## Rattus norvegicus Rpl3 (Large ribosomal subunit protein uL3) [P21531]

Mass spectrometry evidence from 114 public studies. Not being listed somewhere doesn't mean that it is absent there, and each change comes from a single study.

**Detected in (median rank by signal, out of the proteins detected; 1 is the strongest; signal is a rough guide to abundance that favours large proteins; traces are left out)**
RCS cells; #48 of 3400 (1 study)
INS-1 cells; #67 of 5000 (1 study)
INS-1 832/13 cells; #73 of 3200 (1 study)
R28 cells; #84 of 4200 (1 study)
thymus; #85 of 3800 (1 study)
INS-1E cells; #140 of 6300 (2 studies, 63 to 220)
NR8383 cells; #180 of 6000 (1 study)
cultured neuronal cells; #200 of 6300 (1 study)
ovary; #130 of 2400 (1 study)
bone marrow mesenchymal stromal cells; #220 of 7300 (1 study)
heart primordium; #230 of 7200 (1 study)
submandibular gland; #190 of 4700 (1 study)
oligodendrocyte precursor cells; #190 of 3400 (1 study)
primitive heart tube; #300 of 7100 (1 study)
periodontal ligament; #50 of 190 (1 study)
glomerulus; #310 of 6200 (1 study)
cardiomyocyte-neuron co-culture; #200 of 2500 (1 study)
primary hepatocytes; #220 of 2200 (1 study)
kidney tubules; #360 of 5900 (1 study)
PC12 cells; #290 of 3600 (3 studies, 190 to 330)
medial prefrontal cortex; #340 of 4500 (1 study)
cortical neurons; #340 of 4700 (1 study)
biotube graft; #200 of 1600 (1 study)
cardiomyocytes; #350 of 3500 (4 studies, 150 to 500)
blood; #230 of 1400 (1 study)
lung; #450 of 5100 (3 studies, 280 to 490)
atrial cardiomyocytes; #430 of 4400 (1 study)
liver microtissues; #200 of 880 (1 study)
cardiac fibroblasts; #350 of 2800 (1 study)
liver; #400 of 3300 (13 studies, middle half 360 to 550)
spleen; #360 of 2600 (1 study)
right atrium; #540 of 5700 (1 study)
left atrium; #530 of 5600 (1 study)
testis; #410 of 3000 (4 studies, 210 to 460)
skin; #220 of 780 (1 study)
astrocytes; #390 of 2200 (2 studies, 370 to 400)
neurointermediate lobe of pituitary; #710 of 7400 (2 studies, 620 to 800)
frontal cortex; #660 of 5800 (2 studies, 570 to 740)
colon; #370 of 1800 (1 study)
C6 cells; #320 of 1100 (2 studies, 170 to 480)
medial amygdala; #700 of 4500 (1 study)
Sertoli cells; #710 of 4400 (1 study)
neocortex; #610 of 3300 (1 study)
kidney; #600 of 2900 (5 studies, 340 to 790)
hippocampus; #730 of 4200 (10 studies, middle half 610 to 860)
nucleus accumbens; #900 of 5900 (2 studies, 430 to 1400)
lateral septum; #740 of 3800 (1 study)
spermatids; #840 of 4200 (1 study)
skeletal muscle; #660 of 2600 (2 studies, 550 to 760)
heart ventricle; #620 of 2100 (1 study)
spermatocytes; #920 of 4300 (1 study)
prostate; #890 of 3900 (1 study)
muscle; #560 of 1400 (1 study)
brain; #780 of 2800 (7 studies, 280 to 850)
cerebellum molecular layer; #1100 of 5100 (1 study)
ependymal cells; #560 of 1100 (1 study)
bronchoalveolar lavage fluid; #550 of 1100 (1 study)
cerebellar white matter; #1200 of 4900 (1 study)
spinal dorsal horn; #690 of 1700 (1 study)
right ventricle; #960 of 3200 (2 studies, 640 to 1300)
left ventricle; #1300 of 5400 (1 study)
trigeminal ganglion; #1400 of 4800 (1 study)
heart; #1300 of 4000 (11 studies, middle half 1200 to 1700)
cerebral cortex; #1400 of 3900 (1 study)
spinal cord; #1800 of 5500 (4 studies, 580 to 3900)
visual cortex; #1100 of 1900 (1 study)
heart left ventricle; #2400 of 3400 (3 studies, 1100 to 2500)

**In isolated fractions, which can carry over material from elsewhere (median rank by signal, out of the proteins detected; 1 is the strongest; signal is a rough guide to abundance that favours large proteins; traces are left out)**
liver, microsomes; #26 of 5400 (1 study)
L6 myoblasts, membranes; #100 of 6200 (1 study)
INS-1E cells, nucleus; #140 of 9300 (1 study)
INS-1E cells, membranes; #200 of 9300 (1 study)
spermatids, manchette; #150 of 1700 (1 study)
forebrain, nucleus; #140 of 850 (1 study)
INS-1E cells, cytoplasm; #500 of 6800 (1 study)
right ventricle, mitochondria; #320 of 2500 (1 study)
cardiomyocytes, membranes and myofilaments; #260 of 1500 (1 study)
cultured neuronal cells, culture medium; #380 of 2900 (1 study)
PC12 cells, culture medium; #360 of 1900 (1 study)
brain, synaptic vesicles; #470 of 3200 (1 study)
prefrontal cortex, synaptosomes; #400 of 1800 (1 study)
cultured neurons, membranes; #470 of 2300 (1 study)
hippocampus, synaptoneurosomes; #620 of 3800 (1 study)
frontal cortex, synaptosomes; #1000 of 6700 (1 study)

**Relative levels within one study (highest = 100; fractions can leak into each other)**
right atrium 100, left atrium 100, right ventricle 33, left ventricle 31
liver 100, spleen 49, testis 47, kidney 47, down to heart 9
testis 100, kidney 94, lung 76, skeletal muscle 39
liver 100, testis 69, kidney 63, brain 41
fractions of INS-1E cells: nucleus 100, membranes 44, whole 37, cytoplasm 21

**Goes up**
myocardial infarction vs sham operation, 15 days after operation [heart tissue of rats]: quantified only in MI day 15 (n=3)
doxorubicin vs saline [hearts of young Sprague-Dawley rats, males and females pooled]: 1.5× (n=6)

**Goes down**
3 days of differentiation vs undifferentiated myoblasts [membrane-enriched fraction of rat L6 myoblast cell line differentiated into myotubes]: 1.4× (n=3)
7-day myotubes vs undifferentiated myoblasts [membrane-enriched fraction of rat L6 myoblast cell line differentiated into myotubes]: 1.3× (n=3)

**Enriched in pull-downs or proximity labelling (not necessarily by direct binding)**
PDE3A1-mCherry pull-down vs mCherry alone [RFP-Trap pull-downs from neonatal rat ventricular myocytes]: 3× (n=3)
Cypher-BioID2 pull-down vs BioID2 alone [streptavidin pull-downs of biotinylated proteins from neonatal rat ventricular cardiomyocytes expressing BioID2]: 2.1× (n=3)

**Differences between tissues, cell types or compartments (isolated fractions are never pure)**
synaptic vesicle fraction vs synaptosome fraction [Rattus norvegicus brain]: 2.9× higher (n=3)
brain vs liver [Rattus norvegicus]: 2.2× lower (n=3)
cytoplasm vs total lysate [Rattus norvegicus INS-1E cells]: 2.2× lower (n=3)
nucleus vs total lysate [Rattus norvegicus INS-1E cells]: 2.5× higher (n=3)
kidney vs liver [Rattus norvegicus]: 1.6× lower (n=3)
left atrium vs left ventricle [heart tissue of rats]: 3.2× higher (n=3)
liver vs brain [Rattus norvegicus]: 3.6× higher (n=8, technical repeats)
skeletal muscle vs liver, both fresh frozen [Rattus norvegicus]: 2.8× lower (n=4)
right atrium vs right ventricle [heart tissue of rats]: 3× higher (n=3)
skeletal muscle vs heart [Rattus norvegicus]: 2.3× higher (n=8, technical repeats)
leg muscle vs kidney [Rattus norvegicus]: 2.2× lower (n=4)
testis vs liver, both fresh frozen [Rattus norvegicus]: 1.8× lower (n=4)

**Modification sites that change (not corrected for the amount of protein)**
S13 phosphorylation (P21531): myocardial hypertrophy and fibrosis model vs control [rat cardiac cells in an in vitro model of myocardial hypertrophy and fibrosis]: 2.1× higher (n=3)